Proteins of ripe berry skin from the Isabel grape (Vitis vinifera × Vitis labrusca) (rows 1–204 of 817)

Isabel is an interspecific hybrid between the European grapevine and the North American fox grape, Vitis labrusca. It is known for a 'foxy' aroma and for anthocyanin 3,5-diglucosides that most pure vinifera grapes lack. Skins from ripe berries were analysed by shotgun proteomics with label-free quantification, with proteins identified against Vitis sequences that are mostly from V. vinifera.

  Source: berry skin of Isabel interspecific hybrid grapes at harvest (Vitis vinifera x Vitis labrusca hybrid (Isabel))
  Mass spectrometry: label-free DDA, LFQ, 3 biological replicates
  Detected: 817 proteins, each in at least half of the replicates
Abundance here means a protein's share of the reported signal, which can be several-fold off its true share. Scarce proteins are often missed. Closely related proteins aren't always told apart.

glucan endo-1,3-beta-D-glucosidase (VIT_08s0007g06040): 5.3%; Non-specific lipid-transfer protein (LTP1): 3.3%; chitinase (VIT_05s0094g00350): 2.6%; Pathogenesis-related protein 10 (PR10.2): 2.2%; Putative ripening-related protein (grip31): 2.1%; Ripening-related protein grip22 (grip22): 2.1%; Fructose-bisphosphate aldolase (VIT_08s0007g03830): 2.1%; MSA (MSA): 2%; Glyceraldehyde-3-phosphate dehydrogenase (VIT_17s0000g10430): 1.7%; Cupin type-1 domain-containing protein (VIT_12s0034g01970): 1.6%; Phosphoglycerate kinase (VIT_19s0085g00370): 1.6%; Phospholipase D (PLD): 1.4%; Protein disulfide-isomerase (VIT_18s0001g02510): 1.3%; UTP--glucose-1-phosphate uridylyltransferase (VIT_04s0044g00710): 1.3%; Peptidyl-prolyl cis-trans isomerase (VIT_18s0001g14400): 1.3%; DUF642 domain-containing protein (VIT_04s0008g05010): 1.1%; ATP synthase subunit alpha (atp1): 1.1%; Expansin-B2 (VIT_15s0021g02700): 1%; Nucleoside diphosphate kinase (VIT_15s0021g01330): 1%; glutathione transferase (VIT_19s0093g00190): 0.86%; Basic blue protein (VIT_12s0034g01140): 0.85%; phosphopyruvate hydratase (VIT_08s0007g03960): 0.84%; Bet v I/Major latex protein domain-containing protein (VIT_01s0011g05110): 0.81%; Pro-resilin (VIT_14s0108g01160): 0.78%; Acetyl-CoA acetyltransferase, cytosolic 1 (VIT_12s0057g01200): 0.74%.
Putative ripening-related protein (grip32): 0.68%; Putative 2-3 biphosphoglycerate independant phosphoglycerate mutase (40N03_140): 0.68%; Peroxidase 4 (GSVIVT00023967001): 0.67%; aconitate hydratase (VIT_19s0090g00460): 0.64%; NADP-dependent malic enzyme (VIT_11s0016g03210): 0.63%; ATP citrate synthase (VIT_05s0077g00950): 0.61%; Methanol O-anthraniloyltransferase (AMAT): 0.6%; Cyclase-like protein 2 (VIT_03s0180g00070): 0.56%; phosphoglucomutase (alpha-D-glucose-1,6-bisphosphate-dependent) (VIT_01s0011g05370): 0.54%; Formate dehydrogenase, mitochondrial (VIT_14s0066g01320): 0.53%; Superoxide dismutase (VITISV_024204): 0.53%; Glutathione peroxidase (VIT_02s0025g03600): 0.52%; Beta-1,3-glucanase (VIT_05s0077g01150): 0.52%; Expansin (VIT_18s0001g01130): 0.51%; Peptidyl-prolyl cis-trans isomerase (VIT_03s0038g01930): 0.48%; mitochondrial processing peptidase (VIT_14s0108g01650): 0.43%; superoxide dismutase (VIT_14s0030g00830): 0.43%; Glutaredoxin (VIT_14s0066g00960): 0.4%; Malate dehydrogenase (VIT_07s0005g03360): 0.4%; GTP-binding nuclear protein (VIT_09s0002g05940): 0.39%; Dihydrolipoyl dehydrogenase (VIT_05s0020g00380): 0.38%; NAD(P)H dehydrogenase (quinone) (VIT_19s0014g04660): 0.38%; Cupin type-1 domain-containing protein (VIT_12s0034g01870): 0.38%; 2-oxoglutarate dehydrogenase, mitochondrial (VIT_13s0019g00510): 0.37%; protein disulfide-isomerase (VITISV_038267): 0.37%.
ATP synthase subunit d, mitochondrial (VIT_13s0019g03860): 0.37%; Temperature-induced lipocalin (TIL): 0.36%; Tr-type G domain-containing protein (VIT_19s0027g00760): 0.36%; Uncharacterized protein (VIT_17s0119g00050): 0.35%; 6-phosphogluconate dehydrogenase, decarboxylating (VIT_01s0010g01130): 0.35%; Heat shock cognate 70 kDa protein (VIT_13s0019g01430): 0.34%; Sucrose-phosphate synthase (VIT_11s0118g00200): 0.32%; Fatty acid hydroperoxide lyase 1 (VIT_12s0059g01060): 0.31%; CBS domain-containing protein (VIT_06s0004g08460): 0.31%; Putative aquaporin PIP1-3 (PIP1-3): 0.3%; Malate dehydrogenase (VIT_10s0003g01000): 0.3%; Phosphoprotein ECPP44 (VITISV_010455): 0.29%; transketolase (VIT_16s0022g01440): 0.29%; 14-3-3 domain-containing protein (VIT_18s0001g07240): 0.28%; Sucrose synthase (VIT_07s0005g00750): 0.28%; Isoflavone reductase-like protein 5 (ifrl5): 0.27%; Patellin-5 (VIT_18s0041g00430): 0.26%; ATP synthase 24 kDa subunit, mitochondrial (VIT_07s0031g01740): 0.26%; Endoplasmin homolog (VIT_18s0001g14500): 0.25%; Uncharacterized protein (VITISV_037578): 0.25%; Bet v I/Major latex protein domain-containing protein (VIT_01s0011g05150): 0.25%; Water stress and hypersensitive response domain-containing protein (VITISV_042205): 0.25%; Glutamine synthetase cytosolic isozyme 1 (GS1-1): 0.24%; Photosystem II D2 protein (psbD): 0.24%; 14-3-3 protein 4 (VIT_14s0006g03230): 0.24%.
Lipoxygenase (LOXA): 0.24%; 5-methyltetrahydropteroyltriglutamate--homocysteine S-methyltransferase (VIT_08s0056g01570): 0.23%; Serine hydroxymethyltransferase (VIT_05s0029g00310): 0.23%; 14-3-3 domain-containing protein (VIT_07s0191g00090): 0.23%; Adenosine kinase (VIT_13s0019g04470): 0.23%; Mitochondrial outer membrane protein porin of 36 kDa (VIT_01s0026g01650): 0.23%; Superoxide dismutase [Cu-Zn], chloroplastic (SODCP): 0.23%; DUF6817 domain-containing protein (VIT_10s0071g00840): 0.23%; Mitochondrial outer membrane protein porin 2 (VIT_07s0129g00170): 0.23%; V-type proton ATPase catalytic subunit A (VIT_09s0054g00890): 0.23%; Succinate--CoA ligase (VIT_07s0005g03790): 0.22%; NADH dehydrogenase [ubiquinone] iron-sulfur protein 1, mitochondrial (VIT_14s0006g02020): 0.22%; Calmodulin (CaM): 0.22%; Mitochondrial dicarboxylate/tricarboxylate transporter DTC (VIT_06s0004g00470): 0.22%; Glyceraldehyde-3-phosphate dehydrogenase (VIT_01s0010g02460): 0.22%; Glutamate decarboxylase (VIT_17s0000g00920): 0.22%; RRM domain-containing protein (VIT_03s0063g02610): 0.21%; inorganic diphosphatase (VIT_04s0023g02050): 0.21%; Dienelactone hydrolase domain-containing protein (VITISV_041925): 0.21%; Photosystem II CP43 reaction center protein (psbC): 0.21%; DUF3700 domain-containing protein (VITISV_028800): 0.21%; Chlorophyll a-b binding protein, chloroplastic (VIT_10s0003g02900): 0.21%; Chlorophyll a-b binding protein, chloroplastic (VITISV_010727): 0.2%; Glutamate decarboxylase (VIT_04s0079g00600): 0.2%; Peroxiredoxin (Prx): 0.2%.
Uncharacterized protein (VIT_05s0077g02140): 0.2%; Type II peroxiredoxin F (VIT_05s0020g02850): 0.2%; CSC1-like protein ERD4 (VIT_10s0003g04180): 0.2%; Acetyltransferase component of pyruvate dehydrogenase complex (VIT_09s0002g01800): 0.2%; Mitochondrial aldehyde dehydrogenase 2B8 (ALDH2B8): 0.19%; Photosystem II CP47 reaction center protein (psbB): 0.19%; Citrate synthase (VIT_13s0156g00180): 0.19%; Isocitrate dehydrogenase (VIT_08s0040g01700): 0.19%; Aquaporin TIP1-3 (A0A1Y0BWD7): 0.19%; Chlorophyll a-b binding protein, chloroplastic (VITISV_023565): 0.19%; Aspartic proteinase A1 (VIT_10s0116g01210): 0.19%; Pyruvate dehydrogenase E1 component subunit beta (VIT_01s0146g00310): 0.18%; Vacuolar proton pump subunit B (VIT_03s0038g02760): 0.18%; ATP synthase subunit O, mitochondrial (VIT_13s0064g00970): 0.18%; Photosystem II protein D1 (psbA): 0.17%; Pyruvate kinase (VIT_08s0007g04170): 0.17%; cyanoalanine nitrilase (VIT_06s0080g00940): 0.17%; Fe2OG dioxygenase domain-containing protein (VIT_11s0118g00370): 0.17%; Pectinesterase (VIT_07s0005g00730): 0.17%; Glycosyltransferase (GT2): 0.17%; Proteasome subunit alpha type (VIT_01s0011g01960): 0.17%; Actin-7 (VITISV_043951): 0.17%; alanine transaminase (VIT_09s0002g00340): 0.16%; Gamma aminobutyrate transaminase 3, chloroplastic (VIT_03s0017g01760): 0.16%; Plasma membrane-associated cation-binding protein 1 (VIT_01s0011g00560): 0.16%.
Complex III subunit II (VIT_11s0016g02870): 0.16%; Aminopeptidase (VIT_04s0008g01430): 0.16%; Galactokinase (VIT_05s0077g00690): 0.16%; Pectin acetylesterase (VIT_02s0087g00400): 0.16%; beta-aspartyl-peptidase (VIT_17s0000g04910): 0.16%; dihydrolipoyllysine-residue succinyltransferase (VIT_10s0116g01480): 0.16%; ATP synthase subunit alpha, chloroplastic (atpA): 0.15%; NADH-cytochrome b5 reductase (VIT_11s0016g04970): 0.15%; TCTP domain-containing protein (VIT_05s0020g01170): 0.15%; Beta-glucosidase (VIT_00s0220g00070): 0.15%; Aminotransferase class I/classII large domain-containing protein (VIT_09s0002g05250): 0.15%; adenylate kinase (VIT_17s0000g01730): 0.15%; HIT domain-containing protein (VIT_08s0056g00710): 0.15%; Chaperonin CPN60-2, mitochondrial (VIT_05s0051g00340): 0.15%; Proteasome subunit alpha type (VIT_09s0002g00980): 0.15%; ADP/ATP translocase (VIT_13s0064g01050): 0.15%; Putative pectin methylesterase inhibitor (grip28): 0.15%; dihydropyrimidinase (VIT_06s0009g02790): 0.14%; 2-hydroxyacyl-CoA lyase (VIT_14s0006g02240): 0.14%; Succinate dehydrogenase [ubiquinone] flavoprotein subunit, mitochondrial (VIT_04s0023g01650): 0.14%; Alpha/beta hydrolase fold-3 domain-containing protein (VIT_03s0063g00810): 0.14%; Small ribosomal subunit protein uS5 (VIT_08s0007g08370): 0.14%; Translation elongation factor EF1B beta/delta subunit guanine nucleotide exchange domain-containing protein (VIT_17s0000g01540): 0.14%; Isocitrate dehydrogenase (VIT_04s0079g00530): 0.14%; Xaa-Pro aminopeptidase (VIT_04s0023g01300): 0.14%.
ATP synthase subunit gamma (VIT_17s0000g07300): 0.14%; DUF642 domain-containing protein (VIT_13s0064g00460): 0.14%; Glutathione-S-transferase (Q84N22): 0.13%; thioredoxin-dependent peroxiredoxin (VIT_08s0007g02490): 0.13%; Adenosylhomocysteinase (VIT_05s0029g00330): 0.13%; Harpin binding protein 1 (HrBP1-1): 0.13%; mannan endo-1,4-beta-mannosidase (VIT_18s0001g12830): 0.13%; 14-3-3-like protein (VIT_18s0001g06330): 0.13%; Plastid lipid-associated protein/fibrillin conserved domain-containing protein (VIT_08s0007g06480): 0.13%; 14-3-3 domain-containing protein (VIT_19s0014g01420): 0.13%; Phosphoenolpyruvate carboxykinase (ATP) (VIT_00s2576g00010): 0.13%; PRISE-like Rossmann-fold domain-containing protein (VIT_18s0001g09420): 0.13%; Small ribosomal subunit protein uS2 (GSVIVT00034021001): 0.13%; Cytochrome c oxidase subunit 6b-1 (VIT_13s0067g03800): 0.13%; Luminal-binding protein 5 (VIT_02s0025g02140): 0.13%; Annexin (VIT_18s0001g05530): 0.13%; Xylose isomerase (VIT_11s0052g01710): 0.13%; Aspartate aminotransferase (VIT_11s0016g03720): 0.13%; Leucine aminopeptidase 2, chloroplastic (VIT_11s0037g00180): 0.13%; Desiccation-related protein PCC13-62 (VIT_04s0008g02920): 0.12%; Puromycin-sensitive aminopeptidase (VIT_02s0025g03280): 0.12%; Uncharacterized protein, chloroplastic (VIT_08s0007g00530): 0.12%; Proteasome subunit alpha type (VITISV_007438): 0.12%; Malic enzyme (VIT_15s0046g03670): 0.12%; Plastocyanin (VIT_18s0001g00760): 0.12%.
Proteasome subunit alpha type (VIT_08s0040g00410): 0.12%; Annexin (VITISV_030870): 0.12%; Calnexin-like 1 (VIT_01s0150g00400): 0.12%; Chlorophyll a-b binding protein, chloroplastic (VIT_12s0057g00630): 0.11%; Pyrophosphate--fructose 6-phosphate 1-phosphotransferase subunit alpha (PFP-ALPHA): 0.11%; EF-hand domain-containing protein (VIT_19s0014g01710): 0.11%; ADP/ATP translocase (VIT_12s0028g03380): 0.11%; Uncharacterized protein (VIT_17s0000g02750): 0.11%; Putative hexose transporter (HT6): 0.11%; 4-hydroxy-4-methyl-2-oxoglutarate aldolase (VITISV_009897): 0.11%; Putative ripening-related protein (VITISV_022311): 0.11%; Aldehyde dehydrogenase (VITISV_044129): 0.11%; Chalcone-flavonone isomerase family protein (VITISV_012581): 0.11%; Glutelin type-D 1 (VIT_06s0004g04060): 0.11%; UDP-glucuronate decarboxylase (VIT_13s0019g00840): 0.11%; 20 kDa chaperonin, chloroplastic (VIT_17s0000g03620): 0.11%; Peptidyl-prolyl cis-trans isomerase (VIT_06s0004g06610): 0.11%; Probable 6-phosphogluconolactonase (VIT_16s0098g01200): 0.11%; Heat shock 70 kDa protein 14 (VIT_09s0002g04680): 0.11%; Glutamine synthetase (VIT_01s0011g02200): 0.1%; Gamma carbonic anhydrase 1, mitochondrial (VIT_18s0001g12730): 0.1%; Dienelactone hydrolase domain-containing protein (VITISV_036609): 0.1%; phosphopyruvate hydratase (VIT_16s0022g01770): 0.1%; 14-3-3 domain-containing protein (VIT_18s0001g05720): 0.1%; Expansin (Vexp-2): 0.1%.
Alpha/beta hydrolase fold-3 domain-containing protein (VITISV_037263): 0.099%; ACB domain-containing protein (VIT_02s0033g01330): 0.098%; phosphoenolpyruvate carboxylase (VIT_19s0014g01390): 0.098%; Fructose-bisphosphate aldolase (VIT_01s0011g04350): 0.098%.

Defence-related proteins lead the list: a beta-1,3-glucanase, a lipid-transfer protein, chitinase and pathogenesis-related protein 10. Methanol O-anthraniloyltransferase is prominent. This enzyme makes methyl anthranilate, the main compound behind the foxy odour of labrusca-derived grapes. Because the reference sequences come largely from V. vinifera, proteins encoded by labrusca alleles are identified only where they match vinifera homologues.